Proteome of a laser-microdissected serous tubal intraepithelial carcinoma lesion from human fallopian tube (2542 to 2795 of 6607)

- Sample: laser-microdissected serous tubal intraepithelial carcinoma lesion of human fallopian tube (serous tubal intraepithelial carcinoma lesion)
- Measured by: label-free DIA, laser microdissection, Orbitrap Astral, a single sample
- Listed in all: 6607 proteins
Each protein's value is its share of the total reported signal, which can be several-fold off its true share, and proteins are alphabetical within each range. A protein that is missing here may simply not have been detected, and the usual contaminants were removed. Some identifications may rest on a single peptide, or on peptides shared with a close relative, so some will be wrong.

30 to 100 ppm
{"Gene": "AARS2", "Accession": "Q5JTZ9", "Description": "Alanine--tRNA ligase, mitochondrial"}
{"Gene": "AARSD1", "Accession": "Q9BTE6", "Description": "Alanyl-tRNA editing protein Aarsd1"}
{"Gene": "ABCC4", "Accession": "O15439", "Description": "ATP-binding cassette sub-family C member 4"}
{"Gene": "ABLIM1", "Accession": "O14639", "Description": "Actin-binding LIM protein 1"}
{"Gene": "ABT1", "Accession": "Q9ULW3", "Description": "Activator of basal transcription 1"}
{"Gene": "ACAD10", "Accession": "Q6JQN1", "Description": "Acyl-CoA dehydrogenase family member 10"}
{"Gene": "ACTR3B", "Accession": "Q9P1U1", "Description": "Actin-related protein 3B"}
{"Gene": "ADSL", "Accession": "P30566", "Description": "Adenylosuccinate lyase"}
{"Gene": "AGPAT2", "Accession": "O15120", "Description": "1-acyl-sn-glycerol-3-phosphate acyltransferase beta"}
{"Gene": "AIFM2", "Accession": "Q9BRQ8", "Description": "Ferroptosis suppressor protein 1"}
{"Gene": "AKAP9", "Accession": "Q99996", "Description": "A-kinase anchor protein 9"}
{"Gene": "ALDH3A2", "Accession": "P51648", "Description": "Aldehyde dehydrogenase family 3 member A2"}
{"Gene": "ALG5", "Accession": "Q9Y673", "Description": "Dolichyl-phosphate beta-glucosyltransferase"}
{"Gene": "ANAPC4", "Accession": "Q9UJX5", "Description": "Anaphase-promoting complex subunit 4"}
{"Gene": "ANKS1A", "Accession": "Q92625", "Description": "Ankyrin repeat and SAM domain-containing protein 1A"}
{"Gene": "AP1G1", "Accession": "O43747", "Description": "AP-1 complex subunit gamma-1"}
{"Gene": "AP3D1", "Accession": "O14617", "Description": "AP-3 complex subunit delta-1"}
{"Gene": "ARHGAP26", "Accession": "Q9UNA1", "Description": "Rho GTPase-activating protein 26"}
{"Gene": "ARK2N", "Accession": "Q96B23", "Description": "Protein ARK2N"}
{"Gene": "ARMT1", "Accession": "Q9H993", "Description": "Damage-control phosphatase ARMT1"}
{"Gene": "ASCC2", "Accession": "Q9H1I8", "Description": "Activating signal cointegrator 1 complex subunit 2"}
{"Gene": "ATAD3B", "Accession": "Q5T9A4", "Description": "ATPase family AAA domain-containing protein 3B"}
{"Gene": "ATN1", "Accession": "P54259", "Description": "Atrophin-1"}
{"Gene": "ATP5PF", "Accession": "P18859", "Description": "ATP synthase peripheral stalk subunit F6, mitochondrial"}
{"Gene": "ATP6V0A1", "Accession": "Q93050", "Description": "V-type proton ATPase 116 kDa subunit a 1"}
{"Gene": "ATR", "Accession": "Q13535", "Description": "Serine/threonine-protein kinase ATR"}
{"Gene": "ATXN7L3B", "Accession": "Q96GX2", "Description": "Ataxin-7-like protein 3B"}
{"Gene": "BABAM1", "Accession": "Q9NWV8", "Description": "BRISC and BRCA1-A complex member 1"}
{"Gene": "BAG3", "Accession": "O95817", "Description": "BAG family molecular chaperone regulator 3"}
{"Gene": "BAG5", "Accession": "Q9UL15", "Description": "BAG family molecular chaperone regulator 5"}
{"Gene": "BNIP1", "Accession": "Q12981", "Description": "Vesicle transport protein SEC20"}
{"Gene": "BRI3BP", "Accession": "Q8WY22", "Description": "BRI3-binding protein"}
{"Gene": "BTF3", "Accession": "P20290", "Description": "Transcription factor BTF3"}
{"Gene": "BUD31", "Accession": "P41223", "Description": "Protein BUD31 homolog"}
{"Gene": "C2orf88", "Accession": "Q9BSF0", "Description": "Small membrane A-kinase anchor protein"}
{"Gene": "CARMIL1", "Accession": "Q5VZK9", "Description": "F-actin-uncapping protein LRRC16A"}
{"Gene": "CARNMT1", "Accession": "Q8N4J0", "Description": "Carnosine N-methyltransferase"}
{"Gene": "CASK", "Accession": "O14936", "Description": "Peripheral plasma membrane protein CASK"}
{"Gene": "CCDC22", "Accession": "O60826", "Description": "Coiled-coil domain-containing protein 22"}
{"Gene": "CDIPT", "Accession": "O14735", "Description": "CDP-diacylglycerol--inositol 3-phosphatidyltransferase"}
{"Gene": "CDK13", "Accession": "Q14004", "Description": "Cyclin-dependent kinase 13"}
{"Gene": "CDK2", "Accession": "P24941", "Description": "Cyclin-dependent kinase 2"}
{"Gene": "CENPV", "Accession": "Q7Z7K6", "Description": "Centromere protein V"}
{"Gene": "CERT1", "Accession": "Q9Y5P4", "Description": "Ceramide transfer protein"}
{"Gene": "CGN", "Accession": "Q9P2M7", "Description": "Cingulin"}
{"Gene": "CHID1", "Accession": "Q9BWS9", "Description": "Chitinase domain-containing protein 1"}
{"Gene": "CLASP2", "Accession": "O75122", "Description": "CLIP-associating protein 2"}
{"Gene": "CLP1", "Accession": "Q92989", "Description": "Polyribonucleotide 5'-hydroxyl-kinase Clp1"}
{"Gene": "CLUAP1", "Accession": "Q96AJ1", "Description": "Clusterin-associated protein 1"}
{"Gene": "CNOT2", "Accession": "Q9NZN8", "Description": "CCR4-NOT transcription complex subunit 2"}
{"Gene": "COMTD1", "Accession": "Q86VU5", "Description": "Catechol O-methyltransferase domain-containing protein 1"}
{"Gene": "COQ5", "Accession": "Q5HYK3", "Description": "2-methoxy-6-polyprenyl-1,4-benzoquinol methylase, mitochondrial"}
{"Gene": "CPPED1", "Accession": "Q9BRF8", "Description": "Serine/threonine-protein phosphatase CPPED1"}
{"Gene": "CPT1A", "Accession": "P50416", "Description": "Carnitine O-palmitoyltransferase 1, liver isoform"}
{"Gene": "CTSB", "Accession": "P07858", "Description": "Cathepsin B"}
{"Gene": "CUL2", "Accession": "Q13617", "Description": "Cullin-2"}
{"Gene": "CUL4B", "Accession": "Q13620", "Description": "Cullin-4B"}
{"Gene": "DBI", "Accession": "P07108", "Description": "Acyl-CoA-binding protein"}
{"Gene": "DCN", "Accession": "P07585", "Description": "Decorin"}
{"Gene": "DCUN1D5", "Accession": "Q9BTE7", "Description": "DCN1-like protein 5"}
{"Gene": "DDX10", "Accession": "Q13206", "Description": "Probable ATP-dependent RNA helicase DDX10"}
{"Gene": "DDX51", "Accession": "Q8N8A6", "Description": "ATP-dependent RNA helicase DDX51"}
{"Gene": "DMAC2L", "Accession": "Q99766", "Description": "ATP synthase subunit s, mitochondrial"}
{"Gene": "DNAJC7", "Accession": "Q99615", "Description": "DnaJ homolog subfamily C member 7"}
{"Gene": "DPP9", "Accession": "Q86TI2", "Description": "Dipeptidyl peptidase 9"}
{"Gene": "ELAC2", "Accession": "Q9BQ52", "Description": "Zinc phosphodiesterase ELAC protein 2"}
{"Gene": "EMC6", "Accession": "Q9BV81", "Description": "ER membrane protein complex subunit 6"}
{"Gene": "EMILIN1", "Accession": "Q9Y6C2", "Description": "EMILIN-1"}
{"Gene": "EPDR1", "Accession": "Q9UM22", "Description": "Mammalian ependymin-related protein 1"}
{"Gene": "EPS8L1", "Accession": "Q8TE68", "Description": "Epidermal growth factor receptor kinase substrate 8-like protein 1"}
{"Gene": "ERCC3", "Accession": "P19447", "Description": "General transcription and DNA repair factor IIH helicase/translocase subunit XPB"}
{"Gene": "EXOC5", "Accession": "O00471", "Description": "Exocyst complex component 5"}
{"Gene": "EXOSC2", "Accession": "Q13868", "Description": "Exosome complex component RRP4"}
{"Gene": "EXOSC7", "Accession": "Q15024", "Description": "Exosome complex component RRP42"}
{"Gene": "FAF1", "Accession": "Q9UNN5", "Description": "FAS-associated factor 1"}
{"Gene": "FAM120B", "Accession": "Q96EK7", "Description": "Constitutive coactivator of peroxisome proliferator-activated receptor gamma"}
{"Gene": "FBXO22", "Accession": "Q8NEZ5", "Description": "F-box only protein 22"}
{"Gene": "FNBP4", "Accession": "Q8N3X1", "Description": "Formin-binding protein 4"}
{"Gene": "FOS", "Accession": "P01100", "Description": "Protein c-Fos"}
{"Gene": "FRAT2", "Accession": "O75474", "Description": "GSK-3-binding protein FRAT2"}
{"Gene": "FUBP3", "Accession": "Q96I24", "Description": "Far upstream element-binding protein 3"}
{"Gene": "FXN", "Accession": "Q16595", "Description": "Frataxin, mitochondrial"}
{"Gene": "GABPA", "Accession": "Q06546", "Description": "GA-binding protein alpha chain"}
{"Gene": "GALNT1", "Accession": "Q10472", "Description": "Polypeptide N-acetylgalactosaminyltransferase 1"}
{"Gene": "GBA1", "Accession": "P04062", "Description": "Lysosomal acid glucosylceramidase"}
{"Gene": "GBP1", "Accession": "P32455", "Description": "Guanylate-binding protein 1"}
{"Gene": "GBP2", "Accession": "P32456", "Description": "Guanylate-binding protein 2"}
{"Gene": "GIGYF2", "Accession": "Q6Y7W6", "Description": "GRB10-interacting GYF protein 2"}
{"Gene": "GMEB2", "Accession": "Q9UKD1", "Description": "Glucocorticoid modulatory element-binding protein 2"}
{"Gene": "GNS", "Accession": "P15586", "Description": "N-acetylglucosamine-6-sulfatase"}
{"Gene": "GOLT1B", "Accession": "Q9Y3E0", "Description": "Vesicle transport protein GOT1B"}
{"Gene": "GRB2", "Accession": "P62993", "Description": "Growth factor receptor-bound protein 2"}
{"Gene": "GRK2", "Accession": "P25098", "Description": "Beta-adrenergic receptor kinase 1"}
{"Gene": "GSK3A", "Accession": "P49840", "Description": "Glycogen synthase kinase-3 alpha"}
{"Gene": "GSTM3", "Accession": "P21266", "Description": "Glutathione S-transferase Mu 3"}
{"Gene": "GTF3C2", "Accession": "Q8WUA4", "Description": "General transcription factor 3C polypeptide 2"}
{"Gene": "HARS2", "Accession": "P49590", "Description": "Histidine--tRNA ligase, mitochondrial"}
{"Gene": "HDHD3", "Accession": "Q9BSH5", "Description": "Haloacid dehalogenase-like hydrolase domain-containing protein 3"}
{"Gene": "HEBP1", "Accession": "Q9NRV9", "Description": "Heme-binding protein 1"}
{"Gene": "HIRA", "Accession": "P54198", "Description": "Protein HIRA"}
{"Gene": "HMCN2", "Accession": "Q8NDA2", "Description": "Hemicentin-2"}
{"Gene": "HPF1", "Accession": "Q9NWY4", "Description": "Histone PARylation factor 1"}
{"Gene": "IFIT3", "Accession": "O14879", "Description": "Interferon-induced protein with tetratricopeptide repeats 3"}
{"Gene": "IGBP1", "Accession": "P78318", "Description": "Immunoglobulin-binding protein 1"}
{"Gene": "IMPACT", "Accession": "Q9P2X3", "Description": "Protein IMPACT"}
{"Gene": "ISOC2", "Accession": "Q96AB3", "Description": "Isochorismatase domain-containing protein 2"}
{"Gene": "ISY1", "Accession": "Q9ULR0", "Description": "Pre-mRNA-splicing factor ISY1 homolog"}
{"Gene": "JAGN1", "Accession": "Q8N5M9", "Description": "Protein jagunal homolog 1"}
{"Gene": "KDM1A", "Accession": "O60341", "Description": "Lysine-specific histone demethylase 1A"}
{"Gene": "KIF5C", "Accession": "O60282", "Description": "Kinesin heavy chain isoform 5C"}
{"Gene": "KMT2D", "Accession": "O14686", "Description": "Histone-lysine N-methyltransferase 2D"}
{"Gene": "LARS2", "Accession": "Q15031", "Description": "Leucine--tRNA ligase, mitochondrial"}
{"Gene": "LGALS1", "Accession": "P09382", "Description": "Galectin-1"}
{"Gene": "LRRFIP1", "Accession": "Q32MZ4", "Description": "Leucine-rich repeat flightless-interacting protein 1"}
{"Gene": "LRWD1", "Accession": "Q9UFC0", "Description": "Leucine-rich repeat and WD repeat-containing protein 1"}
{"Gene": "LYAR", "Accession": "Q9NX58", "Description": "Cell growth-regulating nucleolar protein"}
{"Gene": "LZTFL1", "Accession": "Q9NQ48", "Description": "Leucine zipper transcription factor-like protein 1"}
{"Gene": "MAP2", "Accession": "P11137", "Description": "Microtubule-associated protein 2"}
{"Gene": "MARCKS", "Accession": "P29966", "Description": "Myristoylated alanine-rich C-kinase substrate"}
{"Gene": "MCM3AP", "Accession": "O60318", "Description": "Germinal-center associated nuclear protein"}
{"Gene": "MCRIP1", "Accession": "C9JLW8", "Description": "Mapk-regulated corepressor-interacting protein 1"}
{"Gene": "MEN1", "Accession": "O00255", "Description": "Menin"}
{"Gene": "MESD", "Accession": "Q14696", "Description": "LRP chaperone MESD"}
{"Gene": "MKI67", "Accession": "P46013", "Description": "Proliferation marker protein Ki-67"}
{"Gene": "MLH1", "Accession": "P40692", "Description": "DNA mismatch repair protein Mlh1"}
{"Gene": "MMP14", "Accession": "P50281", "Description": "Matrix metalloproteinase-14"}
{"Gene": "MOB2", "Accession": "Q70IA6", "Description": "MOB kinase activator 2"}
{"Gene": "MOCS3", "Accession": "O95396", "Description": "Adenylyltransferase and sulfurtransferase MOCS3"}
{"Gene": "MPZL2", "Accession": "O60487", "Description": "Myelin protein zero-like protein 2"}
{"Gene": "MRPL1", "Accession": "Q9BYD6", "Description": "Large ribosomal subunit protein uL1m"}
{"Gene": "MRPL24", "Accession": "Q96A35", "Description": "Large ribosomal subunit protein uL24m"}
{"Gene": "MRPL39", "Accession": "Q9NYK5", "Description": "Large ribosomal subunit protein mL39"}
{"Gene": "MRPL4", "Accession": "Q9BYD3", "Description": "Large ribosomal subunit protein uL4m"}
{"Gene": "MRPL43", "Accession": "Q8N983", "Description": "Large ribosomal subunit protein mL43"}
{"Gene": "MRPS17", "Accession": "Q9Y2R5", "Description": "Small ribosomal subunit protein uS17m"}
{"Gene": "MSLN", "Accession": "Q13421", "Description": "Mesothelin"}
{"Gene": "MT-ND4", "Accession": "P03905", "Description": "NADH-ubiquinone oxidoreductase chain 4"}
{"Gene": "MYL9", "Accession": "P24844", "Description": "Myosin regulatory light polypeptide 9"}
{"Gene": "MYO1B", "Accession": "O43795", "Description": "Unconventional myosin-Ib"}
{"Gene": "NECAP1", "Accession": "Q8NC96", "Description": "Adaptin ear-binding coat-associated protein 1"}
{"Gene": "NFIX", "Accession": "Q14938", "Description": "Nuclear factor 1 X-type"}
{"Gene": "NOC4L", "Accession": "Q9BVI4", "Description": "Nucleolar complex protein 4 homolog"}
{"Gene": "NOL9", "Accession": "Q5SY16", "Description": "Polynucleotide 5'-hydroxyl-kinase NOL9"}
{"Gene": "NPLOC4", "Accession": "Q8TAT6", "Description": "Nuclear protein localization protein 4 homolog"}
{"Gene": "NPTN", "Accession": "Q9Y639", "Description": "Neuroplastin"}
{"Gene": "NRDC", "Accession": "O43847", "Description": "Nardilysin"}
{"Gene": "NUP35", "Accession": "Q8NFH5", "Description": "Nucleoporin NUP35"}
{"Gene": "NUP50", "Accession": "Q9UKX7", "Description": "Nuclear pore complex protein Nup50"}
{"Gene": "OXSR1", "Accession": "O95747", "Description": "Serine/threonine-protein kinase OSR1"}
{"Gene": "PAAF1", "Accession": "Q9BRP4", "Description": "Proteasomal ATPase-associated factor 1"}
{"Gene": "PALLD", "Accession": "Q8WX93", "Description": "Palladin"}
{"Gene": "PBX1", "Accession": "P40424", "Description": "Pre-B-cell leukemia transcription factor 1"}
{"Gene": "PBXIP1", "Accession": "Q96AQ6", "Description": "Pre-B-cell leukemia transcription factor-interacting protein 1"}
{"Gene": "PCCA", "Accession": "P05165", "Description": "Propionyl-CoA carboxylase alpha chain, mitochondrial"}
{"Gene": "PCF11", "Accession": "O94913", "Description": "Pre-mRNA cleavage complex 2 protein Pcf11"}
{"Gene": "PDIA5", "Accession": "Q14554", "Description": "Protein disulfide-isomerase A5"}
{"Gene": "PGGT1B", "Accession": "P53609", "Description": "Geranylgeranyl transferase type-1 subunit beta"}
{"Gene": "PGM3", "Accession": "O95394", "Description": "Phosphoacetylglucosamine mutase"}
{"Gene": "PGP", "Accession": "A6NDG6", "Description": "Glycerol-3-phosphate phosphatase"}
{"Gene": "PHIP", "Accession": "Q8WWQ0", "Description": "PH-interacting protein"}
{"Gene": "PKHD1L1", "Accession": "Q86WI1", "Description": "Fibrocystin-L"}
{"Gene": "PMF1", "Accession": "Q6P1K2", "Description": "Polyamine-modulated factor 1"}
{"Gene": "POLD2", "Accession": "P49005", "Description": "DNA polymerase delta subunit 2"}
{"Gene": "POLR1A", "Accession": "O95602", "Description": "DNA-directed RNA polymerase I subunit RPA1"}
{"Gene": "POLR2G", "Accession": "P62487", "Description": "DNA-directed RNA polymerase II subunit RPB7"}
{"Gene": "POLR2J/POLR2J2/POLR2J3", "Accession": "P52435", "Description": "DNA-directed RNA polymerase II subunit RPB11-a"}
{"Gene": "POP1", "Accession": "Q99575", "Description": "Ribonucleases P/MRP protein subunit POP1"}
{"Gene": "PPP1R14B", "Accession": "Q96C90", "Description": "Protein phosphatase 1 regulatory subunit 14B"}
{"Gene": "PPT1", "Accession": "P50897", "Description": "Palmitoyl-protein thioesterase 1"}
{"Gene": "PRCP", "Accession": "P42785", "Description": "Lysosomal Pro-X carboxypeptidase"}
{"Gene": "PRDM2", "Accession": "Q13029", "Description": "PR domain zinc finger protein 2"}
{"Gene": "PRKACA", "Accession": "P17612", "Description": "cAMP-dependent protein kinase catalytic subunit alpha"}
{"Gene": "PRKRA", "Accession": "O75569", "Description": "Interferon-inducible double-stranded RNA-dependent protein kinase activator A"}
{"Gene": "PRRC1", "Accession": "Q96M27", "Description": "Protein PRRC1"}
{"Gene": "PSME4", "Accession": "Q14997", "Description": "Proteasome activator complex subunit 4"}
{"Gene": "PTPN12", "Accession": "Q05209", "Description": "Tyrosine-protein phosphatase non-receptor type 12"}
{"Gene": "QPCTL", "Accession": "Q9NXS2", "Description": "Glutaminyl-peptide cyclotransferase-like protein"}
{"Gene": "QSOX1", "Accession": "O00391", "Description": "Sulfhydryl oxidase 1"}
{"Gene": "RABGGTB", "Accession": "P53611", "Description": "Geranylgeranyl transferase type-2 subunit beta"}
{"Gene": "RALGAPB", "Accession": "Q86X10", "Description": "Ral GTPase-activating protein subunit beta"}
{"Gene": "RAVER1", "Accession": "Q8IY67", "Description": "Ribonucleoprotein PTB-binding 1"}
{"Gene": "RBBP5", "Accession": "Q15291", "Description": "Retinoblastoma-binding protein 5"}
{"Gene": "RBFOX2", "Accession": "O43251", "Description": "RNA binding protein fox-1 homolog 2"}
{"Gene": "RBM5", "Accession": "P52756", "Description": "RNA-binding protein 5"}
{"Gene": "RCC1L", "Accession": "Q96I51", "Description": "RCC1-like G exchanging factor-like protein"}
{"Gene": "RER1", "Accession": "O15258", "Description": "Protein RER1"}
{"Gene": "RFC2", "Accession": "P35250", "Description": "Replication factor C subunit 2"}
{"Gene": "RHOA", "Accession": "P61586", "Description": "Transforming protein RhoA"}
{"Gene": "RHPN1", "Accession": "Q8TCX5", "Description": "Rhophilin-1"}
{"Gene": "RHPN2", "Accession": "Q8IUC4", "Description": "Rhophilin-2"}
{"Gene": "RIF1", "Accession": "Q5UIP0", "Description": "Telomere-associated protein RIF1"}
{"Gene": "RNF2", "Accession": "Q99496", "Description": "E3 ubiquitin-protein ligase RING2"}
{"Gene": "RPL5", "Accession": "P46777", "Description": "Large ribosomal subunit protein uL18"}
{"Gene": "RPP38", "Accession": "P78345", "Description": "Ribonuclease P protein subunit p38"}
{"Gene": "RPS6KA4", "Accession": "O75676", "Description": "Ribosomal protein S6 kinase alpha-4"}
{"Gene": "RUFY1", "Accession": "Q96T51", "Description": "RUN and FYVE domain-containing protein 1"}
{"Gene": "S100A16", "Accession": "Q96FQ6", "Description": "Protein S100-A16"}
{"Gene": "SBNO1", "Accession": "A3KN83", "Description": "Protein strawberry notch homolog 1"}
{"Gene": "SEC23A", "Accession": "Q15436", "Description": "Protein transport protein Sec23A"}
{"Gene": "SERPINB13", "Accession": "Q9UIV8", "Description": "Serpin B13"}
{"Gene": "SFSWAP", "Accession": "Q12872", "Description": "Splicing factor, suppressor of white-apricot homolog"}
{"Gene": "SGTA", "Accession": "O43765", "Description": "Small glutamine-rich tetratricopeptide repeat-containing protein alpha"}
{"Gene": "SLC25A10", "Accession": "Q9UBX3", "Description": "Mitochondrial dicarboxylate carrier"}
{"Gene": "SLC25A29", "Accession": "Q8N8R3", "Description": "Mitochondrial basic amino acids transporter"}
{"Gene": "SLC27A6", "Accession": "Q9Y2P4", "Description": "Long-chain fatty acid transport protein 6"}
{"Gene": "SLC30A9", "Accession": "Q6PML9", "Description": "Proton-coupled zinc antiporter SLC30A9, mitochondrial"}
{"Gene": "SMAD5", "Accession": "Q99717", "Description": "Mothers against decapentaplegic homolog 5"}
{"Gene": "SMAP1", "Accession": "Q8IYB5", "Description": "Stromal membrane-associated protein 1"}
{"Gene": "SMARCAL1", "Accession": "Q9NZC9", "Description": "SWI/SNF-related matrix-associated actin-dependent regulator of chromatin subfamily A-like protein 1"}
{"Gene": "SNRPC", "Accession": "P09234", "Description": "U1 small nuclear ribonucleoprotein C"}
{"Gene": "SNX1", "Accession": "Q13596", "Description": "Sorting nexin-1"}
{"Gene": "SNX12", "Accession": "Q9UMY4", "Description": "Sorting nexin-12"}
{"Gene": "SNX5", "Accession": "Q9Y5X3", "Description": "Sorting nexin-5"}
{"Gene": "SPEN", "Accession": "Q96T58", "Description": "Msx2-interacting protein"}
{"Gene": "SRP72", "Accession": "O76094", "Description": "Signal recognition particle subunit SRP72"}
{"Gene": "SRPK2", "Accession": "P78362", "Description": "SRSF protein kinase 2"}
{"Gene": "ST14", "Accession": "Q9Y5Y6", "Description": "Suppressor of tumorigenicity 14 protein"}
{"Gene": "STARD10", "Accession": "Q9Y365", "Description": "START domain-containing protein 10"}
{"Gene": "SUGP1", "Accession": "Q8IWZ8", "Description": "SURP and G-patch domain-containing protein 1"}
{"Gene": "SYMPK", "Accession": "Q92797", "Description": "Symplekin"}
{"Gene": "TAMM41", "Accession": "Q96BW9", "Description": "Phosphatidate cytidylyltransferase, mitochondrial"}
{"Gene": "TBC1D5", "Accession": "Q92609", "Description": "TBC1 domain family member 5"}
{"Gene": "TDP1", "Accession": "Q9NUW8", "Description": "Tyrosyl-DNA phosphodiesterase 1"}
{"Gene": "THOC1", "Accession": "Q96FV9", "Description": "THO complex subunit 1"}
{"Gene": "THOC3", "Accession": "Q96J01", "Description": "THO complex subunit 3"}
{"Gene": "TMEM65", "Accession": "Q6PI78", "Description": "Transmembrane protein 65"}
{"Gene": "TMEM67", "Accession": "Q5HYA8", "Description": "Meckelin"}
{"Gene": "TPP2", "Accession": "P29144", "Description": "Tripeptidyl-peptidase 2"}
{"Gene": "TRAM1", "Accession": "Q15629", "Description": "Translocating chain-associated membrane protein 1"}
{"Gene": "TREX1", "Accession": "Q9NSU2", "Description": "Three-prime repair exonuclease 1"}
{"Gene": "TRIM21", "Accession": "P19474", "Description": "E3 ubiquitin-protein ligase TRIM21"}
{"Gene": "TRIP11", "Accession": "Q15643", "Description": "Thyroid receptor-interacting protein 11"}
{"Gene": "TRIQK", "Accession": "Q629K1", "Description": "Triple QxxK/R motif-containing protein"}
{"Gene": "TTC9", "Accession": "Q92623", "Description": "Tetratricopeptide repeat protein 9A"}
{"Gene": "TYK2", "Accession": "P29597", "Description": "Non-receptor tyrosine-protein kinase TYK2"}
{"Gene": "UBA3", "Accession": "Q8TBC4", "Description": "NEDD8-activating enzyme E1 catalytic subunit"}
{"Gene": "UBA5", "Accession": "Q9GZZ9", "Description": "Ubiquitin-like modifier-activating enzyme 5"}
{"Gene": "UBE2Q1", "Accession": "Q7Z7E8", "Description": "Ubiquitin-conjugating enzyme E2 Q1"}
{"Gene": "UBR5", "Accession": "O95071", "Description": "E3 ubiquitin-protein ligase UBR5"}
{"Gene": "UMPS", "Accession": "P11172", "Description": "Uridine 5'-monophosphate synthase"}
{"Gene": "VAC14", "Accession": "Q08AM6", "Description": "Protein VAC14 homolog"}
{"Gene": "VBP1", "Accession": "P61758", "Description": "Prefoldin subunit 3"}
{"Gene": "VMA21", "Accession": "Q3ZAQ7", "Description": "Vacuolar ATPase assembly integral membrane protein VMA21"}
{"Gene": "VPS45", "Accession": "Q9NRW7", "Description": "Vacuolar protein sorting-associated protein 45"}
{"Gene": "VPS8", "Accession": "Q8N3P4", "Description": "Vacuolar protein sorting-associated protein 8 homolog"}
{"Gene": "VTA1", "Accession": "Q9NP79", "Description": "Vacuolar protein sorting-associated protein VTA1 homolog"}
{"Gene": "VWF", "Accession": "P04275", "Description": "von Willebrand factor"}
{"Gene": "WDR12", "Accession": "Q9GZL7", "Description": "Ribosome biogenesis protein WDR12"}
{"Gene": "WTAP", "Accession": "Q15007", "Description": "Pre-mRNA-splicing regulator WTAP"}
{"Gene": "YAP1", "Accession": "P46937", "Description": "Transcriptional coactivator YAP1"}
{"Gene": "ZC2HC1A", "Accession": "Q96GY0", "Description": "Zinc finger C2HC domain-containing protein 1A"}
{"Gene": "ZFYVE26", "Accession": "Q68DK2", "Description": "Zinc finger FYVE domain-containing protein 26"}
{"Gene": "ZHX2", "Accession": "Q9Y6X8", "Description": "Zinc fingers and homeoboxes protein 2"}
{"Gene": "ZNF148", "Accession": "Q9UQR1", "Description": "Zinc finger protein 148"}